**Protein content of activated human cord blood CD4+ Th0 cells (1 to 207 of 7660)**

Naive CD4+ T cells were isolated from human umbilical cord blood, depleted of CD25+ cells and activated in vitro without Treg-polarizing conditions. These activated 'Th0' cells serve as the control against which in vitro induced regulatory T cells, generated with TGF-β-containing polarizing conditions, are compared. Whole-cell lysates were analysed by label-free data-independent acquisition mass spectrometry.

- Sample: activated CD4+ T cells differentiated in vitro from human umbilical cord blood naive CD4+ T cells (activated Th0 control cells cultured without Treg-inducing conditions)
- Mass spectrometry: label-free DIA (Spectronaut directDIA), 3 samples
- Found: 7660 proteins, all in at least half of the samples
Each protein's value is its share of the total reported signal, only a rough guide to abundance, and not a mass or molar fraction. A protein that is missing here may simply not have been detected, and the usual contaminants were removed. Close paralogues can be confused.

1. H4C1 Histone H4 [P62805] | 20%
2. H2AC18 Histone H2A type 2-A [Q6FI13] | 4.3%
3. H3C1 Histone H3.1 [P68431] | 4%
4. H1-4 Histone H1.4 [P10412] | 3.7%
5. H1-5 Histone H1.5 [P16401] | 2.2%
6. H2BC18 Histone H2B type 2-F [Q5QNW6] | 1.3%
7. ACTB Actin, cytoplasmic 1 [P60709] | 1.2%
8. HNRNPA1 Heterogeneous nuclear ribonucleoprotein A1 [P09651] | 0.8%
9. VIM Vimentin [P08670] | 0.65%
10. SLC25A5 ADP/ATP translocase 2 [P05141] | 0.62%
11. ATP5F1A ATP synthase F(1) complex subunit alpha, mitochondrial [P25705] | 0.52%
12. ATP5F1B ATP synthase F(1) complex subunit beta, mitochondrial [P06576] | 0.52%
13. HNRNPA2B1 Heterogeneous nuclear ribonucleoproteins A2/B1 [P22626] | 0.51%
14. HNRNPU Heterogeneous nuclear ribonucleoprotein U [Q00839] | 0.47%
15. HLA-A HLA class I histocompatibility antigen, A alpha chain [P04439] | 0.43%
16. PHB1 Prohibitin 1 [P35232] | 0.41%
17. H1-3 Histone H1.3 [P16402] | 0.39%
18. HNRNPK Heterogeneous nuclear ribonucleoprotein K [P61978] | 0.39%
19. H2BC11 Histone H2B type 1-J [P06899] | 0.38%
20. HNRNPC Heterogeneous nuclear ribonucleoproteins C1/C2 [P07910] | 0.37%
21. HSPD1 60 kDa heat shock protein, mitochondrial [P10809] | 0.37%
22. HSPE1 10 kDa heat shock protein, mitochondrial [P61604] | 0.33%
23. DDX5 Probable ATP-dependent RNA helicase DDX5 [P17844] | 0.33%
24. HSPA8 Heat shock cognate 71 kDa protein [P11142] | 0.32%
25. PHB2 Prohibitin-2 [Q99623] | 0.32%
26. TMPO Lamina-associated polypeptide 2, isoforms beta/gamma [P42167] | 0.28%
27. NCL Nucleolin [P19338] | 0.28%
28. UBB/UBC Polyubiquitin-B [P0CG47] | 0.27%
29. SRSF3 Serine/arginine-rich splicing factor 3 [P84103] | 0.27%
30. LMNB1 Lamin-B1 [P20700] | 0.27%
31. HNRNPD Heterogeneous nuclear ribonucleoprotein D0 [Q14103] | 0.26%
32. SLC25A3 Solute carrier family 25 member 3 [Q00325] | 0.26%
33. VDAC1 Non-selective voltage-gated ion channel VDAC1 [P21796] | 0.25%
34. SHMT2 Serine hydroxymethyltransferase, mitochondrial [P34897] | 0.25%
35. TRAP1 Heat shock protein 75 kDa, mitochondrial [Q12931] | 0.25%
36. MACROH2A1 Core histone macro-H2A.1 [O75367] | 0.24%
37. SFXN1 Sideroflexin-1 [Q9H9B4] | 0.24%
38. HSPA9 Stress-70 protein, mitochondrial [P38646] | 0.23%
39. HNRNPA3 Heterogeneous nuclear ribonucleoprotein A3 [P51991] | 0.23%
40. SRSF1 Serine/arginine-rich splicing factor 1 [Q07955] | 0.22%
41. ILF2 Interleukin enhancer-binding factor 2 [Q12905] | 0.21%
42. H2AZ1 Histone H2A.Z [P0C0S5] | 0.21%
43. GAPDH Glyceraldehyde-3-phosphate dehydrogenase [P04406] | 0.21%
44. DDX39B Spliceosome RNA helicase DDX39B [Q13838] | 0.2%
45. FBL rRNA 2'-O-methyltransferase fibrillarin [P22087] | 0.2%
46. HNRNPH1 Heterogeneous nuclear ribonucleoprotein H [P31943] | 0.19%
47. ELAVL1 ELAV-like protein 1 [Q15717] | 0.19%
48. HSPA5 Endoplasmic reticulum chaperone BiP [P11021] | 0.18%
49. DHX9 ATP-dependent RNA helicase A [Q08211] | 0.18%
50. ILF3 Interleukin enhancer-binding factor 3 [Q12906] | 0.18%
51. SRSF7 Serine/arginine-rich splicing factor 7 [Q16629] | 0.18%
52. VDAC2 Non-selective voltage-gated ion channel VDAC2 [P45880] | 0.18%
53. H1-2 Histone H1.2 [P16403] | 0.18%
54. HLA-C HLA class I histocompatibility antigen, C alpha chain [P10321] | 0.18%
55. HSP90AB1 Heat shock protein HSP 90-beta [P08238] | 0.18%
56. SFPQ Splicing factor, proline- and glutamine-rich [P23246] | 0.17%
57. DDX21 Nucleolar RNA helicase 2 [Q9NR30] | 0.17%
58. PDIA3 Protein disulfide-isomerase A3 [P30101] | 0.17%
59. NONO Non-POU domain-containing octamer-binding protein [Q15233] | 0.17%
60. TUBA1B Tubulin alpha-1B chain [P68363] | 0.17%
61. FUS RNA-binding protein FUS [P35637] | 0.16%
62. RBMX RNA-binding motif protein, X chromosome [P38159] | 0.16%
63. MDH2 Malate dehydrogenase, mitochondrial [P40926] | 0.16%
64. LMNB2 Lamin-B2 [Q03252] | 0.16%
65. HNRNPR Heterogeneous nuclear ribonucleoprotein R [O43390] | 0.16%
66. PRDX3 Thioredoxin-dependent peroxide reductase, mitochondrial [P30048] | 0.16%
67. NPM1 Nucleophosmin [P06748] | 0.15%
68. RPS14 Small ribosomal subunit protein uS11 [P62263] | 0.15%
69. CALR Calreticulin [P27797] | 0.15%
70. RPL6 Large ribosomal subunit protein eL6 [Q02878] | 0.15%
71. TUBB4B Tubulin beta-4B chain [P68371] | 0.15%
72. DDX3X ATP-dependent RNA helicase DDX3X [O00571] | 0.15%
73. MATR3 Matrin-3 [P43243] | 0.14%
74. RAB7A Ras-related protein Rab-7a [P51149] | 0.14%
75. RPL12 Large ribosomal subunit protein uL11 [P30050] | 0.14%
76. HNRNPM Heterogeneous nuclear ribonucleoprotein M [P52272] | 0.14%
77. ANXA6 Annexin A6 [P08133] | 0.14%
78. RAN GTP-binding nuclear protein Ran [P62826] | 0.14%
79. RPL4 Large ribosomal subunit protein uL4 [P36578] | 0.14%
80. TFRC Transferrin receptor protein 1 [P02786] | 0.14%
81. AK2 Adenylate kinase 2, mitochondrial [P54819] | 0.14%
82. RPN1 Dolichyl-diphosphooligosaccharide--protein glycosyltransferase subunit 1 [P04843] | 0.14%
83. HNRNPL Heterogeneous nuclear ribonucleoprotein L [P14866] | 0.14%
84. PTBP1 Polypyrimidine tract-binding protein 1 [P26599] | 0.14%
85. SNRPD3 Small nuclear ribonucleoprotein Sm D3 [P62318] | 0.13%
86. ALYREF THO complex subunit 4 [Q86V81] | 0.13%
87. LBR Delta(14)-sterol reductase LBR [Q14739] | 0.13%
88. PTPRC Receptor-type tyrosine-protein phosphatase C [P08575] | 0.13%
89. SNRPE Small nuclear ribonucleoprotein E [P62304] | 0.13%
90. CANX Calnexin [P27824] | 0.13%
91. PPIB Peptidyl-prolyl cis-trans isomerase B [P23284] | 0.13%
92. ACTC1 Actin, alpha cardiac muscle 1 [P68032] | 0.13%
93. RPL18 Large ribosomal subunit protein eL18 [Q07020] | 0.12%
94. EEF1A1 Elongation factor 1-alpha 1 [P68104] | 0.12%
95. TUFM Elongation factor Tu, mitochondrial [P49411] | 0.12%
96. RPL13 Large ribosomal subunit protein eL13 [P26373] | 0.12%
97. ATP5PO ATP synthase peripheral stalk subunit OSCP, mitochondrial [P48047] | 0.12%
98. HLA-B HLA class I histocompatibility antigen, B alpha chain [P01889] | 0.12%
99. SYNCRIP Heterogeneous nuclear ribonucleoprotein Q [O60506] | 0.12%
100. HNRNPF Heterogeneous nuclear ribonucleoprotein F [P52597] | 0.12%
101. COX4I1 Cytochrome c oxidase subunit 4 isoform 1, mitochondrial [P13073] | 0.12%
102. SNRPD2 Small nuclear ribonucleoprotein Sm D2 [P62316] | 0.11%
103. HNRNPH3 Heterogeneous nuclear ribonucleoprotein H3 [P31942] | 0.11%
104. HMGA1 High mobility group protein HMG-I/HMG-Y [P17096] | 0.11%
105. RAP1B Ras-related protein Rap-1b [P61224] | 0.11%
106. RPL7 Large ribosomal subunit protein uL30 [P18124] | 0.11%
107. RPS9 Small ribosomal subunit protein uS4 [P46781] | 0.11%
108. SSRP1 FACT complex subunit SSRP1 [Q08945] | 0.11%
109. RPS6 Small ribosomal subunit protein eS6 [P62753] | 0.1%
110. SNU13 NHP2-like protein 1 [P55769] | 0.1%
111. RPS15A Small ribosomal subunit protein uS8 [P62244] | 0.1%
112. RPL22 Large ribosomal subunit protein eL22 [P35268] | 0.1%
113. TAPBP Tapasin [O15533] | 0.1%
114. SNRPB Small nuclear ribonucleoprotein-associated proteins B and B' [P14678] | 0.1%
115. PFN1 Profilin-1 [P07737] | 0.099%
116. ATP1A1 Sodium/potassium-transporting ATPase subunit alpha-1 [P05023] | 0.099%
117. NOP56 Nucleolar protein 56 [O00567] | 0.098%
118. COX5B Cytochrome c oxidase subunit 5B, mitochondrial [P10606] | 0.098%
119. HSPA2 Heat shock-related 70 kDa protein 2 [P54652] | 0.098%
120. TOP2A DNA topoisomerase 2-alpha [P11388] | 0.098%
121. RPL14 Large ribosomal subunit protein eL14 [P50914] | 0.097%
122. GNAI1 Guanine nucleotide-binding protein G(i) subunit alpha-1 [P63096] | 0.096%
123. H2AC4 Histone H2A type 1-B/E [P04908] | 0.096%
124. SRSF6 Serine/arginine-rich splicing factor 6 [Q13247] | 0.095%
125. NOP58 Nucleolar protein 58 [Q9Y2X3] | 0.095%
126. RPL27 Large ribosomal subunit protein eL27 [P61353] | 0.094%
127. EIF4A3 Eukaryotic initiation factor 4A-III [P38919] | 0.093%
128. RPS25 Small ribosomal subunit protein eS25 [P62851] | 0.093%
129. EFTUD2 116 kDa U5 small nuclear ribonucleoprotein component [Q15029] | 0.093%
130. ATP5MF ATP synthase F(0) complex subunit f, mitochondrial [P56134] | 0.093%
131. HSP90B1 Endoplasmin [P14625] | 0.093%
132. RALY RNA-binding protein Raly [Q9UKM9] | 0.093%
133. CS Citrate synthase, mitochondrial [O75390] | 0.091%
134. KHDRBS1 KH domain-containing, RNA-binding, signal transduction-associated protein 1 [Q07666] | 0.091%
135. ATP5F1D ATP synthase F(1) complex subunit delta, mitochondrial [P30049] | 0.091%
136. ATP5F1C ATP synthase F(1) complex subunit gamma, mitochondrial [P36542] | 0.09%
137. RACK1 Small ribosomal subunit protein RACK1 [P63244] | 0.089%
138. GNB2 Guanine nucleotide-binding protein G(I)/G(S)/G(T) subunit beta-2 [P62879] | 0.089%
139. RAC1 Ras-related C3 botulinum toxin substrate 1 [P63000] | 0.088%
140. VDAC3 Non-selective voltage-gated ion channel VDAC3 [Q9Y277] | 0.087%
141. RPS4X Small ribosomal subunit protein eS4, X isoform [P62701] | 0.087%
142. EIF4A1 Eukaryotic initiation factor 4A-I [P60842] | 0.086%
143. SNRPA U1 small nuclear ribonucleoprotein A [P09012] | 0.086%
144. COX5A Cytochrome c oxidase subunit 5A, mitochondrial [P20674] | 0.086%
145. SARNP SAP domain-containing ribonucleoprotein [P82979] | 0.085%
146. RPS18 Small ribosomal subunit protein uS13 [P62269] | 0.084%
147. LDHA L-lactate dehydrogenase A chain [P00338] | 0.083%
148. DDX50 ATP-dependent RNA helicase DDX50 [Q9BQ39] | 0.083%
149. TUBB Tubulin beta chain [P07437] | 0.081%
150. DDOST Dolichyl-diphosphooligosaccharide--protein glycosyltransferase 48 kDa subunit [P39656] | 0.081%
151. U2AF2 Splicing factor U2AF 65 kDa subunit [P26368] | 0.08%
152. SLC25A6 ADP/ATP translocase 3 [P12236] | 0.08%
153. ARL6IP5 PRA1 family protein 3 [O75915] | 0.08%
154. SQOR Sulfide:quinone oxidoreductase, mitochondrial [Q9Y6N5] | 0.08%
155. HLA-F HLA class I histocompatibility antigen, alpha chain F [P30511] | 0.079%
156. RPS3 Small ribosomal subunit protein uS3 [P23396] | 0.079%
157. RPL7A Large ribosomal subunit protein eL8 [P62424] | 0.079%
158. HK1 Hexokinase-1 [P19367] | 0.079%
159. SF3B3 Splicing factor 3B subunit 3 [Q15393] | 0.078%
160. DEK Protein DEK [P35659] | 0.077%
161. RSL1D1 Ribosomal L1 domain-containing protein 1 [O76021] | 0.077%
162. SNRNP70 U1 small nuclear ribonucleoprotein 70 kDa [P08621] | 0.077%
163. PPIA Peptidyl-prolyl cis-trans isomerase A [P62937] | 0.077%
164. RPS16 Small ribosomal subunit protein uS9 [P62249] | 0.076%
165. PKM Pyruvate kinase PKM [P14618] | 0.076%
166. P4HB Protein disulfide-isomerase [P07237] | 0.074%
167. IDH2 Isocitrate dehydrogenase [NADP], mitochondrial [P48735] | 0.074%
168. C1QBP Complement component 1 Q subcomponent-binding protein, mitochondrial [Q07021] | 0.074%
169. SUPT16H FACT complex subunit SPT16 [Q9Y5B9] | 0.074%
170. RBBP4 Histone-binding protein RBBP4 [Q09028] | 0.074%
171. RBM14 RNA-binding protein 14 [Q96PK6] | 0.074%
172. SF3B2 Splicing factor 3B subunit 2 [Q13435] | 0.073%
173. NOP2 28S rRNA (cytosine(4447)-C(5))-methyltransferase [P46087] | 0.073%
174. SF3B1 Splicing factor 3B subunit 1 [O75533] | 0.073%
175. RPL13A Large ribosomal subunit protein uL13 [P40429] | 0.073%
176. RPS13 Small ribosomal subunit protein uS15 [P62277] | 0.072%
177. RPL26 Large ribosomal subunit protein uL24 [P61254] | 0.072%
178. MKI67 Proliferation marker protein Ki-67 [P46013] | 0.071%
179. KHSRP Far upstream element-binding protein 2 [Q92945] | 0.071%
180. LRRC59 Leucine-rich repeat-containing protein 59 [Q96AG4] | 0.07%
181. RPL10A Large ribosomal subunit protein uL1 [P62906] | 0.07%
182. HNRNPUL2 Heterogeneous nuclear ribonucleoprotein U-like protein 2 [Q1KMD3] | 0.069%
183. RPL17 Large ribosomal subunit protein uL22 [P18621] | 0.069%
184. MCM7 DNA replication licensing factor MCM7 [P33993] | 0.068%
185. CD5 T-cell surface glycoprotein CD5 [P06127] | 0.068%
186. IMMT MICOS complex subunit MIC60 [Q16891] | 0.068%
187. KPNA2 Importin subunit alpha-1 [P52292] | 0.068%
188. RPL31 Large ribosomal subunit protein eL31 [P62899] | 0.068%
189. RAB35 Ras-related protein Rab-35 [Q15286] | 0.067%
190. TOMM40 Mitochondrial import receptor subunit TOM40 homolog [O96008] | 0.066%
191. RPLP0 Large ribosomal subunit protein uL10 [P05388] | 0.065%
192. TMX1 Thioredoxin-related transmembrane protein 1 [Q9H3N1] | 0.065%
193. ENO1 Alpha-enolase [P06733] | 0.065%
194. GOT2 Aspartate aminotransferase, mitochondrial [P00505] | 0.065%
195. PCBP1 Poly(rC)-binding protein 1 [Q15365] | 0.065%
196. RCC1 Regulator of chromosome condensation [P18754] | 0.064%
197. RAB1B Ras-related protein Rab-1B [Q9H0U4] | 0.064%
198. RPL35 Large ribosomal subunit protein uL29 [P42766] | 0.064%
199. FUBP1 Far upstream element-binding protein 1 [Q96AE4] | 0.063%
200. DDX17 Probable ATP-dependent RNA helicase DDX17 [Q92841] | 0.063%
201. PGAM5 Serine/threonine-protein phosphatase PGAM5, mitochondrial [Q96HS1] | 0.062%
202. ATAD3A ATPase family AAA domain-containing protein 3A [Q9NVI7] | 0.061%
203. UQCRC1 Cytochrome b-c1 complex subunit 1, mitochondrial [P31930] | 0.061%
204. ERH Enhancer of rudimentary homolog [P84090] | 0.061%
205. PRPF8 Pre-mRNA-processing-splicing factor 8 [Q6P2Q9] | 0.061%
206. PARP1 Poly [ADP-ribose] polymerase 1 [P09874] | 0.061%
207. DHCR7 7-dehydrocholesterol reductase [Q9UBM7] | 0.061%

Core and linker histones lead the list, as expected for small lymphocytes with a large nucleus relative to cytoplasm, followed by actin, hnRNP family RNA-binding proteins and vimentin. Mitochondrial chaperones (HSPD1, HSPE1, TRAP1, HSPA9), prohibitins and ATP synthase subunits rank high, in line with the metabolic activity of activated T cells. HLA-A is among the most abundant proteins detected.